Homo sapiens NAPEPLD N-acyl-phosphatidylethanolamine-hydrolyzing phospholipase D

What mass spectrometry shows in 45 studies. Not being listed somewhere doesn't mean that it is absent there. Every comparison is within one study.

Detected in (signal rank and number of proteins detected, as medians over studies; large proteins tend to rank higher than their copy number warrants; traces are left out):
  brain	#1300 of 4900 (4 studies, 120 to 3500)
  prefrontal cortex	#2500 of 8500 (1 study)
  white matter	#2100 of 4700 (2 studies, 1700 to 2600)
  frontal cortex	#2500 of 5500 (2 studies, 1700 to 3300)
  entorhinal cortex	#2400 of 4800 (1 study)
  blastocyst	#2700 of 5800 (1 study)
  OCI-Ly1 cells	#3200 of 7900 (1 study)
  cerebral cortex	#2800 of 5600 (3 studies, 2200 to 3000)
  sensorimotor cortex	#2200 of 3200 (1 study)
  middle temporal gyrus	#2200 of 3200 (1 study)
  brainstem	#2500 of 4000 (1 study)
  perirhinal cortex	#2800 of 4900 (1 study)
  hippocampus	#3000 of 4800 (3 studies, 2700 to 3000)
  high-grade glioma	#3100 of 4600 (1 study)
  bile duct	#3100 of 4600 (1 study)
  CA1 region of hippocampus	#3400 of 5300 (1 study)
  temporal cortex	#3400 of 5300 (1 study)
  adrenal gland	#3800 of 6300 (1 study)
  kidney tubulointerstitium	#4100 of 6800 (1 study)
  valve interstitial cells	#4600 of 7600 (1 study)
  prostate cancer cells	#6000 of 9600 (1 study)

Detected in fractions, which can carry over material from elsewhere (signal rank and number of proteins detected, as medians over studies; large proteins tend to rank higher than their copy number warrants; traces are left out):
  brain white matter, myelin	#680 of 4600 (1 study)

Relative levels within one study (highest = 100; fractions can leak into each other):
  pleura cancer cell lines 100, prostate cancer cell lines 67, central nervous system cancer cell lines 35, thyroid cancer cells 21, down to bone cancer cell lines 11
  MCF7 cells 100, HCC70 cells 87, LCC2 cells 61, SK-BR-3 cells 48, down to HCC1187 cells 36
  MCF7 cells 100, CAL-51 cells 62, HCC1419 cells 51, SUM149PT cells 41, down to BT-20 cells 24
  MOLT-4 cells 100, KARPAS-45 cells 76, PF-382 cells 72, PEER cells 67, down to COG-LL-317 cells 13

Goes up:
  orthochromatic stage vs polychromatophilic stage — FACS-sorted erythroid cells from in vitro differentiation of human CD34+ hematopoietic stem and progenitor cells — 1.8-fold (n=4)
  gefitinib-resistant HCC827/GR vs parental HCC827 — human HCC827 lung adenocarcinoma cells — 4.6-fold (n=3)
  LYSET knockout vs wild type — lysosomes purified from human HEK293T cells — 3.3-fold (n=3)
  day 1 vs day 0 of neuronal differentiation — H9 human embryonic stem cells differentiating into induced neurons by NGN2 induction — 1.4-fold (n=2)
  day 2 vs day 0 of neuronal differentiation — H9 human embryonic stem cells differentiating into induced neurons by NGN2 induction — 1.4-fold (n=2)
  day 4 vs day 0 of neuronal differentiation — H9 human embryonic stem cells differentiating into induced neurons by NGN2 induction — 1.4-fold (n=2)
  day 6 vs day 0 of neuronal differentiation — H9 human embryonic stem cells differentiating into induced neurons by NGN2 induction — 1.4-fold (n=2)
  palbociclib (7 days) vs DMSO, in serum-containing medium — human MDA-MB-231 breast cancer cells — 1.4-fold (n=2)
  palbociclib (7 days) vs DMSO, serum-free medium for the last 24 h — human MDA-MB-231 breast cancer cells — 1.3-fold (n=3)
  tRNALeu(TAA) transfection vs no tRNA, both with 100 nM camptothecin — human TOV-112D ovarian cancer cells treated with transfection reagent — 1.8-fold (n=3)

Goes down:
  alpha variant SARS-CoV-2 (3 days) vs not infected — human Calu-3 lung adenocarcinoma cells — 1.3-fold (n=3)
  alpha variant SARS-CoV-2 (7 days) vs not infected — human Calu-3 lung adenocarcinoma cells — 1.3-fold (n=3)
  TGFB1 (10 ng/mL, 48 h) vs untreated — human HCCLM3 hepatocellular carcinoma cells — 1.8-fold (n=3)
  iPSC 201B7 vs parental dermal fibroblasts — human induced pluripotent stem cells 201B7 vs human dermal fibroblasts HDF1388 in culture — quantified only in Fibroblasts (n=3)
  day 14 of neuronal differentiation vs undifferentiated iPSCs — human KOLF2.1J iPSCs differentiated into neurons in culture — 3.8-fold (n=5)
  compound T (48 h) vs DMSO — human LNCaP cells — 1.7-fold (n=3)
  squamous cell carcinoma vs adenocarcinoma — early-stage non-small cell lung cancer tumours — 1.5-fold (n=32)
  large cell neuroendocrine carcinoma vs adenocarcinoma — early-stage non-small cell lung cancer tumours — 1.3-fold (n=10)
  10 µM TBBPA vs DMSO (4 days) — in vitro differentiated human SGBS adipocytes — 1.7-fold (n=4)
  10 µM TCBPA vs DMSO (4 days) — in vitro differentiated human SGBS adipocytes — 2-fold (n=4)
  10 µM TBBPA vs DMSO (8 days) — in vitro differentiated human SGBS adipocytes — 1.5-fold (n=4)
  10 µM TCBPA vs DMSO (8 days) — in vitro differentiated human SGBS adipocytes — 1.6-fold (n=4)
  MS chronic inactive lesion vs control white matter — laser-microdissected formalin-fixed post-mortem human brain tissue — quantified only in control white matter (n=3)

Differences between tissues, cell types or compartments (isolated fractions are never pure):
  density fraction 8 vs fraction 1 — extracellular vesicles isolated by density gradient from postmortem brain tissue of individuals with Alzheimer's disease — 3.1-fold lower (n=5)
  membrane/organelle fraction vs cytosol, resting cells — Homo sapiens CD4+ T cells — 3.3-fold higher (n=3)
  isolated cerebral vessels vs bulk cortical tissue — cortical brain tissue of healthy adult humans — 5-fold lower (n=4)